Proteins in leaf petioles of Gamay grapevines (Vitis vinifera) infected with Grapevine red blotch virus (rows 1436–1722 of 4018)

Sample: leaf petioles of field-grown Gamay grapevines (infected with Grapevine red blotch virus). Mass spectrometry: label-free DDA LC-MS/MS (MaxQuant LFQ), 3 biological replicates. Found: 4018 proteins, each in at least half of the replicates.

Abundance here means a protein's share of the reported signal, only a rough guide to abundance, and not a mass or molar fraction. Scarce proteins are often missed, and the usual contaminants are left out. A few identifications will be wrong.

rank	gene	accession	description	share (ppm)	detected_in
1436	VITISV_003948	A5AL13	NAD-dependent epimerase/dehydratase domain-containing protein	69	3/3
1437	VITISV_007917	A5B1J7	Pectate lyase	69	3/3
1438	VIT_05s0020g00610	D7T675	non-specific serine/threonine protein kinase	69	3/3
1439	VIT_04s0023g00410	A5AW35	Photosystem I reaction center subunit XI, chloroplastic	68	3/3
1440	VIT_06s0080g00550	F6HHF5	RNA helicase	68	3/3
1441	VIT_04s0008g06320	D7SV17	Protein MEMO1	68	3/3
1442	VIT_12s0057g01480	D7TDB6	Glucose-1-phosphate adenylyltransferase	68	3/3
1443	VIT_17s0000g07610	D7SHY6	NADH-ubiquinone reductase complex 1 MLRQ subunit	68	3/3
1444	VIT_00s2576g00010	F6H8G5	Phosphoenolpyruvate carboxykinase (ATP)	68	3/3
1445	VIT_00s0204g00040	F6I786	Cupin type-2 domain-containing protein	68	3/3
1446	VIT_10s0071g01060	F6HVY1	Pyruvate kinase	68	3/3
1447	VIT_19s0015g01400	D7UAQ7	DNA damage-inducible protein 1	68	3/3
1448	VIT_03s0038g04000	F6I0Q5	Cysteine protease XCP1	68	3/3
1449	VIT_09s0002g01090	F6HXV7	Flavonoid 3'-monooxygenase	68	3/3
1450	VIT_06s0004g04720	D7SKF6	Mitochondrial import inner membrane translocase subunit	67	3/3
1451	VIT_00s1613g00010	D7TGG9	Syntaxin-51	67	3/3
1452	VITISV_001444	A5AVL8	Late embryogenesis abundant protein LEA-2 subgroup domain-containing protein	67	3/3
1453	VITISV_013807	A5BU43	MI domain-containing protein	67	3/3
1454	VIT_04s0008g00830	F6H393	NADH:ubiquinone oxidoreductase-like 20kDa subunit domain-containing protein	66	3/3
1455	VIT_03s0038g02590	F6I0Z2	PCI domain-containing protein	66	3/3
1456	VIT_05s0020g02340	D7T6N1	Peptide-methionine (R)-S-oxide reductase	66	3/3
1457	VIT_04s0008g01200	D7STQ8	Translation machinery-associated protein 22	66	3/3
1458	VIT_15s0021g01760	D7SLX0	Palmitoyl-protein thioesterase 1	66	3/3
1459	VIT_08s0007g01640	F6HKY0	Carbohydrate kinase PfkB domain-containing protein	66	3/3
1460	VIT_06s0009g01090	D7T1L1	SHSP domain-containing protein	66	3/3
1461	VIT_01s0011g04950	A5BKT0	Nudix hydrolase domain-containing protein	66	3/3
1462	VIT_07s0005g00700	F6HZ61	soluble epoxide hydrolase	66	3/3
1463	VIT_07s0005g00690	F6HZ60	Large ribosomal subunit protein uL15/eL18 domain-containing protein	66	3/3
1464	VIT_06s0080g01160	F6HHB9	Peptidase A1 domain-containing protein	66	3/3
1465	VIT_19s0014g03660	F6H2E4	Chlorophyll a-b binding protein, chloroplastic	65	3/3
1466	VIT_14s0060g01920	D7U9X6	PUA domain-containing protein	65	3/3
1467	VIT_01s0026g01300	D7TNG9	Glucose/Sorbosone dehydrogenase domain-containing protein	65	3/3
1468	VIT_09s0002g02620	D7U043	Jacalin-type lectin domain-containing protein	65	3/3
1469	VIT_00s0252g00050	F6HS73	Uncharacterized protein	65	3/3
1470	VITISV_040755	A5BYR5	Pentacotripeptide-repeat region of PRORP domain-containing protein	65	3/3
1471	VIT_10s0071g01100	D7TXW8	Alpha-galactosidase	65	3/3
1472	VIT_10s0003g02760	D7TJZ9	Coatomer subunit zeta	65	3/3
1473	VITISV_007014	A5C436	Proton pump-interactor 1	65	3/3
1474	VIT_12s0134g00560	F6GXR6	Uncharacterized protein	65	3/3
1475	VIT_06s0080g01080	A5BID6	UBC core domain-containing protein	65	3/3
1476	VIT_01s0026g02480	F6HPR1	CP12 domain-containing protein	65	3/3
1477	VIT_02s0025g03590	D7TW03	Glutathione peroxidase	65	3/3
1478	VIT_15s0046g02330	D7UCC8	Ribosomal RNA small subunit methyltransferase G	65	3/3
1479	VIT_01s0011g05450	D7T8N4	Protein plant cadmium resistance 2	65	3/3
1480	VIT_12s0059g02370	D7TEM8	Protein translation factor SUI1-like 1	64	3/3
1481	VIT_13s0084g00050	F6HV98	Cysteine proteinase inhibitor	64	3/3
1482	VIT_02s0154g00100	D7TN13	transaldolase	64	3/3
1483	VIT_07s0031g02490	D7SWF2	Prenylcysteine lyase domain-containing protein	64	3/3
1484	VIT_00s1227g00010	F6GZG2	Coiled-coil-helix-coiled-coil-helix domain-containing protein 3, mitochondrial	64	3/3
1485	VITISV_028305	A5BU26	Translocase of chloroplast	64	3/3
1486	L-IDH2	D7TMY3	Enoyl reductase (ER) domain-containing protein	64	3/3
1487	VIT_01s0011g06300	D7T8G1	Annexin	64	3/3
1488	Trxh4	A5BD80	Thioredoxin	64	3/3
1489	VIT_07s0005g04600	D7U394	Alcohol dehydrogenase class-III	64	3/3
1490	VIT_09s0002g00340	F6HXL0	alanine transaminase	64	3/3
1491	VIT_15s0021g02410	D7SLT0	Malate dehydrogenase	64	3/3
1492	VIT_19s0090g01760	A5BYX3	NADH-ubiquinone oxidoreductase 21kDa subunit N-terminal domain-containing protein	64	3/3
1493	VITISV_039824	A5C526	Xyloglucan endotransglucosylase/hydrolase	64	3/3
1494	VIT_02s0025g04840	D7TWB2	Nudix hydrolase domain-containing protein	64	3/3
1495	VIT_18s0072g01000	F6GY10	Dihydrolipoamide acetyltransferase component of pyruvate dehydrogenase complex	63	3/3
1496	VIT_07s0005g00250	F6HZ37	Co-chaperone protein p23	63	3/3
1497	VITISV_002889	A5C078	Small nuclear ribonucleoprotein Sm D3	63	3/3
1498	VIT_00s0291g00100	F6GZ17	ABC transporter B family member 26, chloroplastic	63	3/3
1499	VIT_16s0039g01610	D7T7L1	V-type proton ATPase subunit H	63	3/3
1500	VIT_14s0060g02410	D7U9T2	ACB domain-containing protein	63	3/3
1501	GOR	A5BV20	Glutathione reductase (NADPH)	63	3/3
1502	VIT_00s0323g00080	F6HHS2	Elongation factor G, chloroplastic	63	3/3
1503	VIT_03s0038g00800	D7U5G1	NADP-dependent oxidoreductase domain-containing protein	63	3/3
1504	VIT_10s0003g03860	F6HLT4	K Homology domain-containing protein	63	3/3
1505	VIT_18s0001g12780	E0CQF4	ornithine carbamoyltransferase	63	3/3
1506	VIT_01s0010g02570	D7TAN7	FAD-binding domain-containing protein	63	2/3
1507	grip68	Q9M4H6	Putative ripening-related protein	63	3/3
1508	VITISV_025505	A5B174	NADP-dependent oxidoreductase domain-containing protein	63	3/3
1509	VIT_11s0118g00200	F6HCG2	Sucrose-phosphate synthase	62	3/3
1510	VIT_13s0019g04300	A5C9G0	60S ribosomal protein L12	62	3/3
1511	VIT_03s0180g00050	F6I5Z0	DNA-directed RNA polymerase RpoA/D/Rpb3-type domain-containing protein	62	3/3
1512	VIT_08s0040g03100	D7TQB0	glutathione transferase	62	3/3
1513	VITISV_022545	A5B7M2	Uncharacterized protein	62	3/3
1514	VIT_10s0003g00190	A5AJH4	Single-stranded DNA binding protein Ssb-like OB fold domain-containing protein	62	3/3
1515	VITISV_042594	A5BZT2	ATP synthase subunit b', chloroplastic	62	3/3
1516	VIT_12s0142g00090	F6HNY8	ribose-phosphate diphosphokinase	61	3/3
1517	VITISV_032086	A5BGC8	Purple acid phosphatase	61	3/3
1518	HT8	E3VWU0	Hexose transporter	61	3/3
1519	VIT_05s0077g00910	A5C838	Nascent polypeptide-associated complex subunit alpha-like UBA domain-containing protein	61	3/3
1520	VIT_06s0004g00720	F6GUK2	glucan endo-1,3-beta-D-glucosidase	61	3/3
1521	psaC	Q0ZIW7	Photosystem I iron-sulfur center	61	3/3
1522	VITISV_039944	A5C5N2	Transmembrane protein	61	3/3
1523	VIT_01s0137g00390	D7SME4	Protein SIEVE ELEMENT OCCLUSION B	61	3/3
1524	VIT_08s0058g01480	F6GXV8	mannan endo-1,4-beta-mannosidase	61	3/3
1525	Trx	A9UFY2	Thioredoxin h	61	3/3
1526	VIT_17s0000g10280	D7SHA2	Nucleoside diphosphate kinase	61	3/3
1527	VIT_06s0004g03100	D7SKW2	MLO-like protein	60	3/3
1528	VIT_12s0121g00010	F6I6Q6	Large ribosomal subunit protein uL29c	60	3/3
1529	VIT_00s0264g00040	D7T1R7	procollagen-proline 4-dioxygenase	60	3/3
1530	VIT_00s0231g00070	F6HRH7	Cytochrome b561 and DOMON domain-containing protein	60	3/3
1531	VIT_15s0021g02200	D7SLU6	Nucleoporin NSP1-like C-terminal domain-containing protein	60	3/3
1532	VITISV_013813	A5BQ64	MPBQ/MBSQ family SAM-binding methyltransferase profile domain-containing protein	60	3/3
1533	VIT_04s0069g00960	F6H9J0	Uncharacterized protein	60	3/3
1534	VIT_19s0014g00400	F6H2K9	Large ribosomal subunit protein uL13c	60	3/3
1535	VIT_03s0038g00290	D7U5K0	V-type proton ATPase subunit a	60	3/3
1536	GSVIVT00026920001	A7PZL3	Probable polygalacturonase	60	3/3
1537	VIT_04s0008g03930	F6H2Z1	RD22-like protein	60	3/3
1538	VIT_17s0000g04660	D7SIR1	Agmatine deiminase	59	3/3
1539	VIT_13s0019g03400	D7TMG7	Signal peptidase complex subunit 2	59	3/3
1540	VITISV_034556	A5AQ77	Xaa-Pro dipeptidyl-peptidase-like domain-containing protein	59	3/3
1541	VIT_19s0014g02460	F6H232	Phytocyanin domain-containing protein	59	3/3
1542	VIT_12s0057g01280	D7TD96	RRM domain-containing protein	59	3/3
1543	VIT_18s0001g06850	F6H0Z1	Peroxidase	59	3/3
1544	VIT_04s0023g02280	D7SP90	Salicylate carboxymethyltransferase	59	3/3
1545	VIT_02s0154g00350	D7TN36	L-lactate dehydrogenase	59	3/3
1546	VIT_11s0149g00220	F6HCK9	60S ribosomal protein L39	59	3/3
1547	VIT_04s0210g00180	F6I277	Isopropylmalate dehydrogenase-like domain-containing protein	59	3/3
1548	VIT_13s0019g04240	F6HNH0	Protein disulfide isomerase-like 1-4	59	3/3
1549	VITISV_039682	A5BA74	PsbP C-terminal domain-containing protein	59	3/3
1550	VITISV_036396	A5ASP2	NADH dehydrogenase [ubiquinone] flavoprotein 2, mitochondrial	59	3/3
1551	VIT_06s0004g02910	D7SKY0	RuvB-like helicase	58	3/3
1552	VITISV_035662	A5BNR2	Enoyl reductase (ER) domain-containing protein	58	3/3
1553	VIT_14s0066g00560	A5C234	60S ribosomal protein L27a-3	58	3/3
1554	VIT_12s0028g02220	F6H4Z9	UBC core domain-containing protein	58	3/3
1555	VIT_04s0008g03210	A5BHR2	Lachrymatory-factor synthase	58	3/3
1556	VIT_08s0032g00890	D7U8Q0	Fibronectin type III-like domain-containing protein	58	3/3
1557	VIT_12s0035g01150	D7TGR5	Uncharacterized protein	58	3/3
1558	VIT_11s0016g02200	F6HGW2	Beta-galactosidase	58	3/3
1559	VIT_13s0156g00070	F6HPS1	RNA helicase	58	3/3
1560	VIT_19s0014g01710	E0CSC2	EF-hand domain-containing protein	58	3/3
1561	VIT_12s0059g00670	D7TE80	Enoyl reductase (ER) domain-containing protein	58	3/3
1562	VIT_04s0044g01120	F6I0F6	Alcohol dehydrogenase 1	58	3/3
1563	VIT_15s0021g02520	D7SLR9	Uncharacterized protein	57	3/3
1564	VIT_11s0016g04190	F6HH37	Cell wall hydroxyproline-rich glycoprotein	57	3/3
1565	gdhB	Q1HDV6	Glutamate dehydrogenase	57	3/3
1566	VIT_18s0001g09220	E0CP35	adenine phosphoribosyltransferase	57	3/3
1567	VIT_08s0040g02490	D7TQG2	Ras-related protein RABE1c	57	3/3
1568	VIT_04s0023g00670	D7SPN8	W2 domain-containing protein	57	3/3
1569	VITISV_023045	A5AXH5	RRM domain-containing protein	57	3/3
1570	VIT_05s0102g00560	F6HYT7	RRM domain-containing protein	57	3/3
1571	VIT_01s0011g03590	D7T943	Large ribosomal subunit protein uL15/eL18 domain-containing protein	57	3/3
1572	VIT_06s0061g00620	F6GW90	Salutaridine reductase	57	3/3
1573	VIT_10s0003g03090	F6HMJ1	NAD(P)-binding domain-containing protein	57	3/3
1574	VIT_14s0108g01330	D0VBC0	Chorismate mutase	57	3/3
1575	VIT_18s0001g03580	E0CRB0	Ubiquitin-fold modifier 1	57	3/3
1576	VIT_14s0081g00060	D7TXF3	PSII 6.1 kDa protein	56	3/3
1577	VIT_12s0142g00190	D7TMN2	Uncharacterized protein	56	3/3
1578	VIT_00s0216g00020	F6HCQ2	Hexosyltransferase	56	3/3
1579	VIT_03s0038g03270	D7U4X1	non-specific serine/threonine protein kinase	56	3/3
1580	VIT_11s0052g01650	A5C0Z4	Pathogenesis-related protein PR-1	56	3/3
1581	VIT_07s0104g01830	F6HPY4	glutathione transferase	56	3/3
1582	PFP-ALPHA	F6I6W5	Pyrophosphate--fructose 6-phosphate 1-phosphotransferase subunit alpha	56	3/3
1583	VIT_06s0004g04430	F6GV29	E2 ubiquitin-conjugating enzyme	56	3/3
1584	VIT_04s0044g01480	F6I0D4	3'(2'),5'-bisphosphate nucleotidase	56	3/3
1585	VIT_08s0007g01430	A5C9Q0	Universal stress protein PHOS32	56	3/3
1586	VIT_07s0005g04700	F6HZT1	7,8-dihydroneopterin aldolase	56	3/3
1587	VIT_01s0127g00260	D7TDJ3	ATP citrate synthase	56	3/3
1588	Gr	D7TS92	Glutathione reductase	56	3/3
1589	VIT_08s0058g01020	F6GXY4	Pulmonary surfactant-associated protein B	56	3/3
1590	VIT_06s0004g00140	D7SLN8	Glucosidase 2 subunit beta	55	3/3
1591	VIT_06s0080g01230	A5ALT5	DnaJ protein-like	55	3/3
1592	VIT_04s0008g00770	D7STM0	Serine hydroxymethyltransferase	55	3/3
1593	VIT_02s0025g03680	F6HUD5	Tubulin beta chain	55	3/3
1594	VIT_10s0003g02790	D7TK03	DNA-binding protein	55	3/3
1595	VIT_13s0067g01510	F6HC92	Bacterial surface antigen (D15) domain-containing protein	55	3/3
1596	VIT_05s0077g01760	F6H6V7	Rhamnogalacturonase A/B/Epimerase-like pectate lyase domain-containing protein	55	3/3
1597	VITISV_007608	A5BW76	Adenosine kinase	55	3/3
1598	VIT_18s0122g00790	F6I6V5	Cysteine protease XCP2	55	3/3
1599	VIT_10s0003g03300	D7TK50	DUF538 domain-containing protein	55	3/3
1600	VIT_14s0066g00450	F6HUU6	Altered inheritance of mitochondria protein 32	55	3/3
1601	VIT_15s0048g01750	F6I327	Fasciclin-like arabinogalactan protein 10	55	3/3
1602	VIT_12s0059g02150	D7TEL2	Aconitate hydratase	55	3/3
1603	VIT_06s0004g05730	D7SK62	Uncharacterized protein	55	3/3
1604	VIT_18s0089g01390	D7SMS4	Ycf3-interacting protein 1, chloroplastic	55	3/3
1605	VIT_17s0000g06420	D7SI93	J domain-containing protein	55	3/3
1606	VIT_05s0020g04800	F6HDY7	H15 domain-containing protein	54	3/3
1607	VIT_13s0067g02030	F6HCA0	Protein kinase domain-containing protein	54	3/3
1608	VIT_07s0104g00160	D7TPE2	Small nuclear ribonucleoprotein Sm D1	54	3/3
1609	VIT_17s0000g07640	D7SHY4	Uncharacterized protein	54	3/3
1610	VIT_16s0022g01590	D7T238	Small ribosomal subunit protein uS15 N-terminal domain-containing protein	54	3/3
1611	VIT_01s0011g02040	F6HFR3	Putative splicing factor 3A subunit 1	54	3/3
1612	VIT_14s0060g01630	F6I4Q7	Eukaryotic translation initiation factor 3 subunit A	54	3/3
1613	VIT_04s0008g04700	D7SUM0	Histone H2A	54	3/3
1614	VITISV_018341	A5C089	Uncharacterized protein	54	3/3
1615	VIT_09s0002g02330	D7U016	Uncharacterized protein	54	3/3
1616	VIT_01s0011g00370	D7T9X8	Protein SPIRAL1-like 1	54	3/3
1617	VIT_00s0323g00060	F6HHS0	Pectinesterase inhibitor domain-containing protein	54	3/3
1618	VIT_15s0046g01570	D7UCJ5	chitinase	54	3/3
1619	VIT_12s0028g00930	E0CU14	glutathione transferase	53	3/3
1620	VITISV_017884	A5C1I3	AP complex subunit sigma	53	3/3
1621	VIT_01s0010g03620	D7TAY3	Chlorophyll a-b binding protein, chloroplastic	53	3/3
1622	VIT_09s0002g04750	F6HX19	MAR-binding filament-like protein 1-1	53	3/3
1623	VIT_11s0016g02050	D7TB63	Nucleosome assembly protein 12	53	3/3
1624	VIT_11s0016g01730	D7TCK8	Uncharacterized protein	53	3/3
1625	VIT_18s0089g00930	D7SMV8	DNA repair RAD52-like protein 1, mitochondrial	53	3/3
1626	VIT_02s0025g02010	D7TVK9	PCI domain-containing protein	53	3/3
1627	GATB	F6H8T8	Glutamyl-tRNA(Gln) amidotransferase subunit B, chloroplastic/mitochondrial	53	3/3
1628	VIT_03s0088g01040	F6HBK5	Aminotransferase class I/classII large domain-containing protein	53	3/3
1629	VIT_13s0019g05250	D7TM20	Malate dehydrogenase [NADP], chloroplastic	52	3/3
1630	VIT_16s0050g02570	E0CUJ2	protein-serine/threonine phosphatase	52	3/3
1631	VIT_03s0038g02280	F6I108	Senescence domain-containing protein	52	3/3
1632	VIT_14s0066g01080	F6HUY6	ADP-ribosylation factor	52	3/3
1633	VIT_12s0028g00440	F6HRD5	PPM-type phosphatase domain-containing protein	52	3/3
1634	VIT_17s0000g04540	F6GTG3	phosphopyruvate hydratase	52	3/3
1635	VIT_13s0019g02540	F6HNS6	Cucumisin	52	3/3
1636	VIT_18s0001g06150	A5AG33	Protein EXORDIUM	52	3/3
1637	VIT_01s0150g00200	D7TFJ5	Peptidylprolyl isomerase	52	3/3
1638	VIT_03s0038g02000	F6I124	Amidase domain-containing protein	52	3/3
1639	VIT_06s0061g01030	D7SN78	Peptidase A1 domain-containing protein	52	3/3
1640	VIT_02s0234g00100	D7T5I6	Ubiquitin carboxyl-terminal hydrolase	52	3/3
1641	VIT_00s0880g00020	F6HJU0	Eukaryotic translation initiation factor 3 subunit D	52	3/3
1642	VITISV_006146	A5BLQ8	CRM domain-containing protein	52	3/3
1643	VIT_09s0002g04220	D7U0H2	Ras-related protein Rab7	52	3/3
1644	VITISV_035811	A5C8G2	Tetraspanin-3	52	3/3
1645	VIT_08s0007g02300	D7TH70	Charged multivesicular body protein 5	52	3/3
1646	VIT_19s0014g00460	E0CS21	Uncharacterized protein	52	3/3
1647	VIT_07s0005g02620	D7U2U2	proline--tRNA ligase	51	3/3
1648	VIT_05s0020g01480	A5BUA6	40S ribosomal protein S21	51	3/3
1649	VIT_01s0127g00590	F6HHU6	protein-disulfide reductase	51	3/3
1650	VIT_08s0056g00620	F6HMT9	V-type proton ATPase subunit E	51	3/3
1651	VIT_18s0001g13270	E0CPF6	Uncharacterized protein	51	3/3
1652	VIT_07s0005g02990	D7U2W9	t-SNARE coiled-coil homology domain-containing protein	51	3/3
1653	VIT_00s0184g00110	F6HJI6	DOMON domain-containing protein	51	3/3
1654	VIT_14s0006g01250	D7TSQ0	C2 domain-containing protein	51	3/3
1655	VIT_19s0177g00220	D7T0B5	Electron transfer flavoprotein subunit alpha	51	3/3
1656	HT6	Q4U339	Putative hexose transporter	51	3/3
1657	VIT_07s0031g01970	F6H4C4	PCI domain-containing protein	51	3/3
1658	VITISV_040398	A5BWD1	Type II peroxiredoxin 1	51	3/3
1659	VIT_05s0136g00290	D7UDM2	Vesicle-associated membrane protein 726	51	3/3
1660	VIT_11s0016g02170	F6HGW0	Histone-binding protein RBBP4-like N-terminal domain-containing protein	51	3/3
1661	VIT_12s0028g03780	F6H5B6	Riboflavin synthase	50	3/3
1662	VIT_01s0011g01160	D7T9Q7	Haloacid dehalogenase-like hydrolase domain-containing protein 3	50	3/3
1663	VIT_18s0001g14360	F6H1L2	Tubulin beta chain	50	3/3
1664	VITISV_012625	A5AFH0	Core Histone H2A/H2B/H3 domain-containing protein	50	3/3
1665	VIT_02s0025g01460	D7TVF9	Uncharacterized protein	50	3/3
1666	VITISV_021998	A5CAE2	Uncharacterized protein	50	3/3
1667	VIT_14s0068g00260	F6H487	Carboxypeptidase	50	3/3
1668	VIT_18s0001g12680	E0CQE6	Uncharacterized protein	50	3/3
1669	VIT_07s0104g00960	A5C1C4	Histone H2A	50	3/3
1670	VIT_19s0014g01890	F6H1Z5	Enoyl reductase (ER) domain-containing protein	50	3/3
1671	VIT_07s0141g00840	F6GZ81	Gnk2-homologous domain-containing protein	50	3/3
1672	VITISV_032961	A5BDX9	MBD domain-containing protein	50	3/3
1673	VIT_01s0182g00030	F6HV89	GOLD domain-containing protein	50	3/3
1674	VIT_01s0150g00640	F6HJ98	Uncharacterized protein	50	3/3
1675	VITISV_037281	A5BY13	Haloacid dehalogenase-like hydrolase domain-containing protein Sgpp	50	3/3
1676	VIT_18s0001g12850	E0CQG2	50S ribosomal protein L31	50	3/3
1677	VIT_19s0177g00360	A5AU19	Trafficking protein particle complex subunit	50	3/3
1678	VIT_03s0038g00460	A5C8Q8	SH3 domain-containing protein	50	3/3
1679	VIT_08s0007g01790	D7THB6	DEX1 C-terminal domain-containing protein	50	3/3
1680	VIT_01s0010g02290	D7TAL0	SHSP domain-containing protein	49	3/3
1681	VIT_06s0004g06140	F6GUU0	Large ribosomal subunit protein uL4c	49	3/3
1682	VIT_10s0003g03250	D7TK45	DUF642 domain-containing protein	49	3/3
1683	VIT_01s0011g04990	A5BL10	Protein groES	49	3/3
1684	VIT_03s0063g02030	F6HQJ5	4-hydroxy-3-methylbut-2-enyl diphosphate reductase	49	3/3
1685	VIT_19s0015g01760	F6I4W8	Photosystem I reaction center subunit V, chloroplastic	49	3/3
1686	VIT_08s0056g00500	F6HMT2	Uncharacterized protein	49	3/3
1687	VIT_03s0038g04680	D7U4J5	NmrA-like domain-containing protein	49	3/3
1688	VIT_12s0059g00270	D7TE52	NADPH-protochlorophyllide oxidoreductase	49	3/3
1689	VIT_08s0007g07010	A5AKQ7	60S ribosomal protein L21-1	49	3/3
1690	VIT_05s0020g00970	F6HE48	1,4-dihydroxy-2-naphthoyl-CoA thioesterase 1	49	3/3
1691	VIT_06s0004g05810	D7SK53	non-specific serine/threonine protein kinase	49	3/3
1692	VIT_04s0008g03600	D7SUC0	Tocopherol cyclase, chloroplastic	49	3/3
1693	VIT_00s0204g00220	F6I796	ATP-dependent Clp protease proteolytic subunit	49	3/3
1694	VIT_18s0001g14450	E0CQ75	Ferredoxin--NADP reductase	48	3/3
1695	26N20_110	C5DB58	GOLD domain-containing protein	48	3/3
1696	VIT_13s0074g00210	F6I5U5	Pyruvate kinase	48	3/3
1697	VIT_07s0031g02220	D7SWC3	Uncharacterized protein	48	3/3
1698	VIT_14s0083g00300	D7SMH1	Transmembrane protein 33-like	48	3/3
1699	VIT_14s0030g01820	D7TUM1	ER membrane protein complex subunit 2	48	3/3
1700	VIT_01s0244g00170	D7TYU4	Light-regulated protein	48	3/3
1701	VIT_15s0048g02240	F6I307	Calcineurin-like phosphoesterase domain-containing protein	48	3/3
1702	SDH1	A0A168S2B8	Shikimate dehydrogenase 1	48	3/3
1703	VIT_07s0005g00560	D7U2A1	60S ribosomal protein L22-2	48	3/3
1704	VIT_08s0040g02980	F6HQW1	THO1-MOS11 C-terminal domain-containing protein	48	3/3
1705	VIT_12s0142g00400	F6HRB7	P-type ATPase A domain-containing protein	48	3/3
1706	VIT_08s0007g04950	F6HKC0	Xyloglucan endotransglucosylase/hydrolase	48	3/3
1707	VIT_09s0018g01610	F6HBY4	Nuclear protein	48	3/3
1708	VITISV_040144	A5B6T4	Lipoyl-binding domain-containing protein	47	3/3
1709	VIT_11s0052g01250	F6GXE3	Xyloglucan endotransglucosylase/hydrolase	47	3/3
1710	grip28	Q9M4H8	Putative pectin methylesterase inhibitor	47	3/3
1711	VIT_05s0029g00480	F6GWE4	Protein ECERIFERUM 26-like	47	3/3
1712	VIT_17s0000g04010	D7SIW5	Actin-related protein 4	47	3/3
1713	VIT_05s0049g01840	D7SZN5	Pre-mRNA-processing factor 19	47	3/3
1714	VIT_06s0004g04860	F6GV05	Expansin	47	3/3
1715	VIT_01s0011g00250	A5BJC3	Probable 6-phosphogluconolactonase	47	3/3
1716	VIT_15s0048g00350	D0VBC7	3-phosphoshikimate 1-carboxyvinyltransferase	47	3/3
1717	VITISV_004451	A5B0F5	Protein RALF-like 33	47	3/3
1718	VIT_03s0091g00700	D7SXR5	ATP-dependent Clp protease proteolytic subunit	47	3/3
1719	VIT_11s0052g00860	D7SQA9	glycerol-1-phosphatase	47	3/3
1720	VIT_01s0011g00210	D7T9Y7	Cytochrome b5 heme-binding domain-containing protein	47	3/3
1721	VIT_14s0066g02550	D7TX08	Plasma membrane ATPase	47	3/3
1722	VIT_04s0008g06210	F6H3V9	Flotillin-like	47	2/3